# Drosophila melanogaster TER94, Transitional endoplasmic reticulum ATPase TER94

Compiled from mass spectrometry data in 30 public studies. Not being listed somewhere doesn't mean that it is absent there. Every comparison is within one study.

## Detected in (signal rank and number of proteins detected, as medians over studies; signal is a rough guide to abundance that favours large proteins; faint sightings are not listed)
  S2R+ cells	#9 of 4200 (1 study)
  testis	#15 of 5700 (1 study)
  preblastoderm embryo extract	#15 of 2500 (1 study)
  embryo	#20 of 1600 (1 study)
  S2 cells	#57 of 1400 (1 study)
  midgut	#66 of 1400 (3 studies, 56 to 210)
  trachea	#61 of 700 (1 study)
  S2 cells (Drosophila melanogaster with Cricket paralysis virus)	#69 of 750 (2 studies, 44 to 94)
  prepupa	#220 of 6900 (1 study)
  male accessory gland	#110 of 1500 (1 study)
  larva	#220 of 5100 (2 studies, 170 to 260)
  head	#210 of 4600 (4 studies, 26 to 370)
  flight muscle	#230 of 2200 (1 study)
  whole body	#360 of 3100 (3 studies, 98 to 390)
  female reproductive tract	#310 of 1700 (1 study)

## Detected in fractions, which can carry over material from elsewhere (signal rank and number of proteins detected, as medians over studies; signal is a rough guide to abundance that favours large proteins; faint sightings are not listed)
  S2 cells, lipid droplets	#16 of 4100 (1 study)
  ovarian somatic cells, chromatin	#50 of 690 (1 study)
  L2-4 cells, cytoplasm	#120 of 3300 (1 study)
  L2-4 cells, membranes	#160 of 3900 (1 study)
  L2-4 cells, soluble nuclear extract	#230 of 3800 (1 study)
  L2-4 cells, chromatin	#240 of 3400 (1 study)
  Kc167 cells, nucleus	#400 of 3600 (1 study)
  L2-4 cells, final pellet	#520 of 3300 (1 study)
  embryo, nucleus	#670 of 3600 (1 study)

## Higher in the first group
  dissected guts of adult male Drosophila melanogaster; P. entomophila infection (6 h) vs uninfected: 1.7-fold (n=5)
  dissected guts of adult male Drosophila melanogaster; P. entomophila infection (16 h) vs uninfected: 2-fold (n=5)
  dissected guts of adult female Drosophila melanogaster; P. entomophila infection (16 h) vs uninfected: 2.4-fold (n=5)

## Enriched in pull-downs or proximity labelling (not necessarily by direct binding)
  anti-GFP pull-downs from 0-2 hour old Drosophila melanogaster embryos; GFP-Muskelin pull-down vs non-transgenic control pull-down: quantified only in GFP-Muskelin (n=2)
  NeutrAvidin pull-downs of biotinylated proteins from fat body of Drosophila melanogaster larvae 6 h after wing imaginal disc ablation; cytosolic V5-TurboID vs lacZ without TurboID: 10-fold (n=3)
  NeutrAvidin pull-downs of biotinylated proteins from fat body of Drosophila melanogaster larvae 0 h after wing imaginal disc ablation; Golgi Mgat2-TurboID vs lacZ without TurboID: 15-fold (n=3)
  NeutrAvidin pull-downs of biotinylated proteins from fat body of Drosophila melanogaster larvae 0 h after wing imaginal disc ablation; cytosolic V5-TurboID vs lacZ without TurboID: 49-fold (n=3)
  co-immunoprecipitates from Drosophila melanogaster tissue; Sickie co-immunoprecipitation vs mCherry control: quantified only in Sickie pull-down (n=3)
  streptavidin pull-downs of biotinylated proteins from Drosophila S2 cells; dSTING-MiniTurbo pull-down vs EGFP control: 2.1-fold (n=6)

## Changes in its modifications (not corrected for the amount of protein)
  K5 SUMOylation (diGly remnant on lysine) (Q7KN62): ovaries of adult Drosophila melanogaster, Ni-affinity purified and K-GG enriched; 6xHis-SUMO-TR pull-down vs wild-type control pull-down: quantified only in His-SUMO (n=3)